Schizosaccharomyces pombe ade9 (C-1-tetrahydrofolate synthase, mitochondrial)

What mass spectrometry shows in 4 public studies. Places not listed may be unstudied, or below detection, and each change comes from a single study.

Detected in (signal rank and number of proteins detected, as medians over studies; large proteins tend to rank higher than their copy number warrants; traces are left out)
- cultured cells [rank 550 of 3000 (2 studies, 510 to 590)]

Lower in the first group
- Schizosaccharomyces pombe whole-cell lysates; phosphate-free medium for 4 h vs before starvation: 1.5-fold
- Schizosaccharomyces pombe whole-cell lysates; phosphate-free medium for 8 h vs before starvation: 1.7-fold
- Schizosaccharomyces pombe whole-cell lysates; phosphate-free medium for 12 h vs before starvation: 1.7-fold
- Schizosaccharomyces pombe whole-cell lysates; phosphate-free medium for 24 h vs before starvation: 1.6-fold

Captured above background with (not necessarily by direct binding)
- anti-GFP pull-downs from fission yeast cells; Hap2-GFP pull-down vs untagged control: quantified only in Hap2-GFP bait (n=3)